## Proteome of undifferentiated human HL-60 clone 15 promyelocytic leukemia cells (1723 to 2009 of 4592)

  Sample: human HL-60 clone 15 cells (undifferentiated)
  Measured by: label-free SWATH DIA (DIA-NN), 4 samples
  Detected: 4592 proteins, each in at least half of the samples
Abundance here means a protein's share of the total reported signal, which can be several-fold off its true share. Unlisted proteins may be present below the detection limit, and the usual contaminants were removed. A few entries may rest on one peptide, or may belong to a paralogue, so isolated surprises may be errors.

Eukaryotic peptide chain release factor subunit 1 (ETF1): 68 ppm; Adipose-secreted signaling protein (ADISSP): 68 ppm; Complement receptor type 1 (CR1): 68 ppm; Tyrosine-protein kinase Fyn (FYN/YES1/LYN/…): 68 ppm; Endoplasmic reticulum junction formation protein lunapark (LNPK): 68 ppm; Nesprin-1 (SYNE1): 68 ppm; Peflin (PEF1): 68 ppm; THO complex subunit 6 (THOC6): 68 ppm; FUN14 domain-containing protein 2 (FUNDC2): 68 ppm; Transmembrane protein 70, mitochondrial (TMEM70): 68 ppm; Coatomer subunit gamma-2 (COPG2): 68 ppm; Nuclear cap-binding protein subunit 2 (NCBP2): 68 ppm; Myeloid cell surface antigen CD33 (CD33): 68 ppm; DNA-directed RNA polymerase II subunit RPB2 (POLR2B): 68 ppm; Superkiller complex protein 8 (SKIC8): 67 ppm; DNA-directed RNA polymerases I, II, and III subunit RPABC3 (POLR2H): 67 ppm.
2',5'-phosphodiesterase 12 (PDE12): 67 ppm; Prostaglandin reductase 3 (PTGR3): 67 ppm; Uncharacterized protein C11orf98 (C11orf98): 67 ppm; NADH dehydrogenase [ubiquinone] 1 alpha subcomplex subunit 11 (NDUFA11): 67 ppm; Haptoglobin (HP): 67 ppm; Ribosome biogenesis protein BRX1 homolog (BRIX1): 67 ppm; Receptor expression-enhancing protein 5 (REEP5): 67 ppm; Serine/threonine-protein phosphatase 4 catalytic subunit (PPP4C/PPP2CB/PPP2CA): 67 ppm; Guanine nucleotide-binding protein G(I)/G(S)/G(T) subunit beta-2 (GNB2): 67 ppm; Splicing factor 3B subunit 4 (SF3B4): 67 ppm; COP9 signalosome complex subunit 4 (COPS4): 67 ppm; GTP-binding protein 4 (GTPBP4): 67 ppm; Ras-related protein Rab-9A (RAB9A): 67 ppm; Mitochondrial import receptor subunit TOM20 homolog (TOMM20): 67 ppm; Guanine nucleotide-exchange factor SEC12 (PREB): 67 ppm; ADP-ribose glycohydrolase MACROD1 (MACROD1): 67 ppm.
Actin-related protein 5 (ACTR5): 67 ppm; HLA class I histocompatibility antigen, C alpha chain (HLA-C): 66 ppm; Pinin (PNN): 66 ppm; Small ribosomal subunit protein bS1m (MRPS28): 66 ppm; Ribosome production factor 2 homolog (RPF2): 66 ppm; E3 ubiquitin-protein ligase UHRF1 (UHRF1): 66 ppm; N-acetylgalactosamine kinase (GALK2): 66 ppm; General transcription factor IIF subunit 1 (GTF2F1): 66 ppm; Transcriptional repressor protein YY1 (YY1): 66 ppm; Arylsulfatase B (ARSB): 66 ppm; Sorting nexin-1 (SNX1): 66 ppm; Exosome complex component RRP41 (EXOSC4): 66 ppm; Transcription factor BTF3 (BTF3): 66 ppm; RNA 3'-terminal phosphate cyclase-like protein (RCL1): 66 ppm; CCR4-NOT transcription complex subunit 1 (CNOT1): 66 ppm; Docking protein 3 (DOK3): 66 ppm.
CXXC motif containing zinc binding protein (CZIB): 66 ppm; Rho GTPase-activating protein 17 (ARHGAP17): 65 ppm; NHL repeat-containing protein 2 (NHLRC2): 65 ppm; Nucleoporin Nup37 (NUP37): 65 ppm; Diphosphoinositol polyphosphate phosphohydrolase 1 (NUDT3): 65 ppm; CD81 antigen (CD81): 65 ppm; Ubiquinol-cytochrome c reductase complex assembly factor 2 (UQCC2): 65 ppm; CDGSH iron-sulfur domain-containing protein 2 (CISD2): 65 ppm; Neutrophil cytosol factor 1 (NCF1): 65 ppm; Treacle protein (TCOF1): 65 ppm; Destrin (DSTN): 65 ppm; Guanine nucleotide-binding protein G(q) subunit alpha (GNAQ): 65 ppm; DnaJ homolog subfamily B member 1 (DNAJB1): 65 ppm; Putative Ras-related protein Rab-1C (RAB1C/RAB1B): 65 ppm; Peptidyl-prolyl cis-trans isomerase E (PPIE): 65 ppm; Nuclear factor NF-kappa-B p105 subunit (NFKB1): 65 ppm.
PCI domain-containing protein 2 (PCID2): 65 ppm; Pumilio homolog 3 (PUM3): 65 ppm; Tubulin beta-1 chain (TUBB1): 65 ppm; MICOS complex subunit MIC10 (MICOS10): 65 ppm; Ubiquilin-4 (UBQLN4/UBQLN2/UBQLN1): 65 ppm; Vesicle-associated membrane protein 7 (VAMP7): 64 ppm; H/ACA ribonucleoprotein complex subunit 2 (NHP2): 64 ppm; ATP-dependent RNA helicase SUPV3L1, mitochondrial (SUPV3L1): 64 ppm; ADP-ribosylation factor GTPase-activating protein 2 (ARFGAP2): 64 ppm; Protein ZNRD2 (ZNRD2): 64 ppm; Gamma-parvin (PARVG): 64 ppm; Cullin-4A (CUL4A): 64 ppm; AP-3 complex subunit beta-1 (AP3B1): 64 ppm; Endoplasmic reticulum transmembrane helix translocase (ATP13A1): 64 ppm; Protein RRP5 homolog (PDCD11): 64 ppm; Alanine--tRNA ligase, mitochondrial (AARS2): 64 ppm.
Small ribosomal subunit protein mS23 (MRPS23): 64 ppm; ADP-ribosyl cyclase/cyclic ADP-ribose hydrolase 2 (BST1): 64 ppm; Transcription and mRNA export factor ENY2 (ENY2): 64 ppm; Serine/threonine-protein kinase VRK3 (VRK3): 64 ppm; Tyrosine-protein phosphatase non-receptor type 1 (PTPN1): 64 ppm; Lysine-specific histone demethylase 1A (KDM1A): 63 ppm; Maltase-glucoamylase (MGAM): 63 ppm; NADH dehydrogenase [ubiquinone] 1 alpha subcomplex subunit 12 (NDUFA12): 63 ppm; Acyl-CoA 6-desaturase (FADS2): 63 ppm; 5'-3' exoribonuclease 2 (XRN2): 63 ppm; Ester hydrolase C11orf54 (C11orf54): 63 ppm; Pyridoxal-dependent decarboxylase domain-containing protein 1 (PDXDC1): 63 ppm; SUN domain-containing protein 2 (SUN2): 63 ppm; Small glutamine-rich tetratricopeptide repeat-containing protein alpha (SGTA): 63 ppm; Dynein axonemal assembly factor 5 (DNAAF5): 63 ppm; Oxysterol-binding protein 1 (OSBP): 63 ppm.
Ubiquitin-associated protein 2-like (UBAP2L): 63 ppm; Hemoglobin subunit beta (HBB): 63 ppm, detected in 3 of 4; Synaptobrevin homolog YKT6 (YKT6): 63 ppm; Telomerase RNA component interacting RNase (TRIR): 63 ppm; F-box-like/WD repeat-containing protein TBL1XR1 (TBL1XR1): 63 ppm; Very-long-chain (3R)-3-hydroxyacyl-CoA dehydratase 3 (HACD3): 63 ppm; Phosphatidylinositol transfer protein beta isoform (PITPNB): 63 ppm; GPI-anchor transamidase component GPAA1 (GPAA1): 62 ppm; 1-phosphatidylinositol 4,5-bisphosphate phosphodiesterase gamma-2 (PLCG2): 62 ppm; E3 ubiquitin-protein ligase HUWE1 (HUWE1): 62 ppm; Calpain-7 (CAPN7): 62 ppm; Protein S100-A12 (S100A12): 62 ppm; Alanyl-tRNA editing protein Aarsd1 (AARSD1): 62 ppm; WW domain-binding protein 11 (WBP11): 62 ppm; Src kinase-associated phosphoprotein 2 (SKAP2): 62 ppm; Retinoblastoma-associated protein (RB1): 62 ppm.
Cytidine deaminase (CDA): 62 ppm; U4/U6 small nuclear ribonucleoprotein Prp3 (PRPF3): 62 ppm; Phosphatidylinositol 3,4,5-trisphosphate 5-phosphatase 2 (INPPL1/INPP5D): 62 ppm; THUMP domain-containing protein 1 (THUMPD1): 62 ppm; Ubiquitin-conjugating enzyme E2 S (UBE2S): 62 ppm; Putative phospholipase B-like 2 (PLBD2): 61 ppm; 2',3'-cyclic-nucleotide 3'-phosphodiesterase (CNP): 61 ppm; WD repeat-containing protein 3 (WDR3): 61 ppm; Septin-9 (SEPTIN9): 61 ppm; Peroxisomal ATPase PEX6 (PEX6): 61 ppm, detected in 2 of 4; Sorting nexin-5 (SNX5): 61 ppm; Beta-arrestin-2 (ARRB2): 61 ppm; Dr1-associated corepressor (DRAP1): 61 ppm; Caspase-3 (CASP3): 61 ppm; Protein PML (PML): 61 ppm; Protein FAM107B (FAM107B): 61 ppm.
Ras association domain-containing protein 2 (RASSF2): 61 ppm; Rho-associated protein kinase 1 (ROCK1): 61 ppm; Queuine tRNA-ribosyltransferase catalytic subunit 1 (QTRT1): 61 ppm; NEDD8-activating enzyme E1 catalytic subunit (UBA3): 61 ppm; Proteasome adapter and scaffold protein ECM29 (ECPAS): 61 ppm; Tissue alpha-L-fucosidase (FUCA1): 61 ppm; CCAAT/enhancer-binding protein epsilon (CEBPE): 61 ppm; Exosome RNA helicase MTR4 (MTREX): 61 ppm; DNA repair protein RAD50 (RAD50): 60 ppm; Proteasomal ubiquitin receptor ADRM1 (ADRM1): 60 ppm; COP9 signalosome complex subunit 8 (COPS8): 60 ppm; Regulator of G-protein signaling 19 (RGS19): 60 ppm; Nicotinate phosphoribosyltransferase (NAPRT): 60 ppm; Probable ATP-dependent RNA helicase DDX27 (DDX27): 60 ppm; Plasma membrane calcium-transporting ATPase 1 (ATP2B1/ATP2B4/ATP2B2): 60 ppm; NADH dehydrogenase [ubiquinone] 1 alpha subcomplex subunit 5 (NDUFA5): 60 ppm.
Torsin-1A (TOR1A): 60 ppm; DNA repair protein XRCC1 (XRCC1): 60 ppm; Zinc finger CCCH-type antiviral protein 1 (ZC3HAV1): 60 ppm; Plasma alpha-L-fucosidase (FUCA2): 60 ppm; Adenosine 3'-phospho 5'-phosphosulfate transporter 1 (SLC35B2): 60 ppm; Importin subunit alpha-4 (KPNA3/KPNA4): 60 ppm; Multifunctional methyltransferase subunit TRM112-like protein (TRMT112): 60 ppm; Acyl carrier protein, mitochondrial (NDUFAB1): 60 ppm; DNA-directed RNA polymerase I subunit RPA49 (POLR1E): 59 ppm; E3 ubiquitin-protein ligase TRIM21 (TRIM21): 59 ppm; Sideroflexin-3 (SFXN3): 59 ppm; Kynurenine--oxoglutarate transaminase 3 (KYAT3): 59 ppm; V-type proton ATPase 116 kDa subunit a 3 (TCIRG1): 59 ppm; Lipid droplet-associated hydrolase (LDAH): 59 ppm; Protein PAXX (PAXX): 59 ppm; GTPase-activating protein and VPS9 domain-containing protein 1 (GAPVD1): 59 ppm.
Palmitoyl-protein thioesterase 1 (PPT1): 59 ppm; NADH dehydrogenase [ubiquinone] 1 subunit C2 (NDUFC2): 59 ppm; ATP-binding cassette sub-family F member 3 (ABCF3): 59 ppm; Protein transport protein Sec24D (SEC24D): 59 ppm; Heme-binding protein 2 (HEBP2): 59 ppm; Calcineurin B homologous protein 3 (TESC): 59 ppm; Nuclear pore complex protein Nup85 (NUP85): 59 ppm; Luc7-like protein 3 (LUC7L3): 59 ppm; Protein kinase C theta type (PRKCQ/PRKCD): 59 ppm; E3 ubiquitin-protein ligase DZIP3 (DZIP3): 59 ppm, detected in 3 of 4; Alpha-N-acetylgalactosaminidase (NAGA): 59 ppm; Thiosulfate sulfurtransferase (TST): 59 ppm; Peptidyl-prolyl cis-trans isomerase NIMA-interacting 4 (PIN4): 59 ppm; Large ribosomal subunit protein uL18m (MRPL18): 59 ppm; Rho GTPase-activating protein 45 (ARHGAP45): 59 ppm; Cytoplasmic FMR1-interacting protein 1 (CYFIP1/CYFIP2): 59 ppm.
Metaxin-1 (MTX1): 59 ppm; Proteasome inhibitor PI31 subunit (PSMF1): 59 ppm; Mast cell-expressed membrane protein 1 (MCEMP1): 59 ppm; Protein BUD31 homolog (BUD31): 58 ppm; Guanine nucleotide-binding protein subunit beta-4 (GNB4): 58 ppm; Eukaryotic translation initiation factor 2A (EIF2A): 58 ppm; Proto-oncogene vav (VAV1): 58 ppm; Cell division cycle and apoptosis regulator protein 1 (CCAR1): 58 ppm; Putative peptidyl-tRNA hydrolase PTRHD1 (PTRHD1): 58 ppm; pre-rRNA 2'-O-ribose RNA methyltransferase FTSJ3 (FTSJ3): 58 ppm; ATP-dependent Clp protease proteolytic subunit, mitochondrial (CLPP): 58 ppm; Elongation factor Ts, mitochondrial (TSFM): 58 ppm; NADH-ubiquinone oxidoreductase chain 4 (MT-ND4): 58 ppm; Phosphopantothenate--cysteine ligase (PPCS): 58 ppm; MYG1 exonuclease (MYG1): 58 ppm; THO complex subunit 1 (THOC1): 58 ppm.
Protein IWS1 homolog (IWS1): 58 ppm; Cleavage stimulation factor subunit 1 (CSTF1): 58 ppm; Small ribosomal subunit protein uS3m (MRPS24): 58 ppm; Small ribosomal subunit protein mS29 (DAP3): 58 ppm; Fibrinogen beta chain (FGB): 58 ppm; Large ribosomal subunit protein uL13m (MRPL13): 58 ppm; NIF3-like protein 1 (NIF3L1): 58 ppm; RNA-binding protein 28 (RBM28): 58 ppm; Vacuolar protein-sorting-associated protein 36 (VPS36): 58 ppm; Thioredoxin, mitochondrial (TXN2): 57 ppm; DNA (cytosine-5)-methyltransferase 1 (DNMT1): 57 ppm; MKI67 FHA domain-interacting nucleolar phosphoprotein (NIFK): 57 ppm; Gamma-soluble NSF attachment protein (NAPG): 57 ppm; Large proline-rich protein BAG6 (BAG6): 57 ppm; Paired amphipathic helix protein Sin3a (SIN3A): 57 ppm; Eukaryotic translation initiation factor 3 subunit C (EIF3C): 57 ppm.
Nucleolar protein 14 (NOP14): 57 ppm; Alpha-2-macroglobulin (A2M): 57 ppm; H(+)/Cl(-) exchange transporter 7 (CLCN7): 57 ppm; CCAAT/enhancer-binding protein zeta (CEBPZ): 57 ppm; Vacuolar protein sorting-associated protein 4A (VPS4A): 57 ppm; Interleukin-1 receptor accessory protein (IL1RAP): 57 ppm; Translocating chain-associated membrane protein 1 (TRAM1): 57 ppm; Endophilin-A2 (SH3GL1): 57 ppm; Ras-related C3 botulinum toxin substrate 1 (RAC1): 57 ppm; Ephrin type-A receptor 3 (EPHA3/BTK): 57 ppm; ADP-ribosylation factor-like protein 6-interacting protein 1 (ARL6IP1): 57 ppm; Protein MAK16 homolog (MAK16): 57 ppm; Exosome complex component RRP45 (EXOSC9): 57 ppm; Syntaxin-18 (STX18): 57 ppm; Proliferation marker protein Ki-67 (MKI67): 57 ppm; THO complex subunit 5 (THOC5): 57 ppm.
DDRGK domain-containing protein 1 (DDRGK1): 56 ppm; MAP kinase-activated protein kinase 2 (MAPKAPK2/MAPKAPK3): 56 ppm; Signal-induced proliferation-associated protein 1 (SIPA1): 56 ppm; La-related protein 7 (LARP7): 56 ppm; Deoxynucleoside triphosphate triphosphohydrolase SAMHD1 (SAMHD1): 56 ppm; Leucine-rich repeat-containing protein 40 (LRRC40): 56 ppm; UBX domain-containing protein 1 (UBXN1): 56 ppm; Renin receptor (ATP6AP2): 56 ppm; CDK5 regulatory subunit-associated protein 3 (CDK5RAP3): 56 ppm; Small ribosomal subunit protein uS17m (MRPS17): 56 ppm; tRNA N6-adenosine threonylcarbamoyltransferase (OSGEP): 56 ppm; Gamma-tubulin complex component 2 (TUBGCP2): 56 ppm; NF-kappa-B essential modulator (IKBKG): 56 ppm; Cytochrome c oxidase copper chaperone (COX17): 56 ppm; Chromobox protein homolog 1 (CBX1): 56 ppm; DBIRD complex subunit ZNF326 (ZNF326): 56 ppm.
Microtubule-associated protein 4 (MAP4): 56 ppm; C-terminal-binding protein 2 (CTBP2): 56 ppm; Migration and invasion enhancer 1 (MIEN1): 56 ppm; Translation initiation factor eIF2B subunit epsilon (EIF2B5): 56 ppm; NADH dehydrogenase [ubiquinone] iron-sulfur protein 5 (NDUFS5): 56 ppm; Large ribosomal subunit protein mL43 (MRPL43): 55 ppm; Probable E3 ubiquitin-protein ligase HECTD4 (HECTD4): 55 ppm; PDZ and LIM domain protein 7 (PDLIM7): 55 ppm; Peptide-N(4)-(N-acetyl-beta-glucosaminyl)asparagine amidase (NGLY1): 55 ppm; Leucine-rich repeat-containing protein 57 (LRRC57): 55 ppm; Polyribonucleotide nucleotidyltransferase 1, mitochondrial (PNPT1): 55 ppm; PX domain-containing protein kinase-like protein (PXK): 55 ppm; Inositol monophosphatase 2 (IMPA2): 55 ppm; Syntaxin-binding protein 3 (STXBP3): 55 ppm; Recombining binding protein suppressor of hairless (RBPJ): 55 ppm; Galactose mutarotase (GALM): 55 ppm.
Protein 4.1 (EPB41/EPB41L3): 55 ppm; UDP-N-acetylhexosamine pyrophosphorylase (UAP1): 55 ppm; V-type proton ATPase subunit S1 (ATP6AP1): 55 ppm; Nuclear pore complex protein Nup160 (NUP160): 55 ppm; GDP-Man:Man(3)GlcNAc(2)-PP-Dol alpha-1,2-mannosyltransferase (ALG11): 55 ppm; 60S ribosome subunit biogenesis protein NIP7 homolog (NIP7): 55 ppm; Ran-binding protein 3 (RANBP3): 55 ppm; Kanadaptin (SLC4A1AP): 55 ppm; Protein FAM149A (FAM149A): 55 ppm; CD59 glycoprotein (CD59): 55 ppm; Transcription factor PU.1 (SPI1): 55 ppm; GDP-fucose protein O-fucosyltransferase 1 (POFUT1): 55 ppm; Ras GTPase-activating protein-binding protein 2 (G3BP2): 54 ppm; Acyl-protein thioesterase 2 (LYPLA2): 54 ppm; Methionine aminopeptidase 2 (METAP2): 54 ppm; Alpha-1,6-mannosyl-glycoprotein 2-beta-N-acetylglucosaminyltransferase (MGAT2): 54 ppm.
Glutaminase kidney isoform, mitochondrial (GLS): 54 ppm; Jupiter microtubule associated homolog 2 (JPT2): 54 ppm; Acyl-CoA (8-3)-desaturase (FADS1): 54 ppm; Mitochondrial import inner membrane translocase subunit TIM14 (DNAJC19): 54 ppm; Dolichyl-diphosphooligosaccharide--protein glycosyltransferase subunit TMEM258 (TMEM258): 54 ppm; Ribosomal protein S6 kinase beta-2 (RPS6KB2): 54 ppm; Aspartyl aminopeptidase (DNPEP): 54 ppm; Protein transport protein Sec16A (SEC16A): 54 ppm; Electrogenic aspartate/glutamate antiporter SLC25A12, mitochondrial (SLC25A12/SLC25A13): 54 ppm; Nck-associated protein 1-like (NCKAP1L): 54 ppm; Protein transport protein Sec23A (SEC23A): 54 ppm; L-aminoadipate-semialdehyde dehydrogenase-phosphopantetheinyl transferase (AASDHPPT): 54 ppm; Ubiquitin carboxyl-terminal hydrolase 9X (USP9X): 54 ppm; Phosphatidylinositol 5-phosphate 4-kinase type-2 alpha (PIP4K2A): 54 ppm; Nucleolar protein 16 (NOP16): 54 ppm.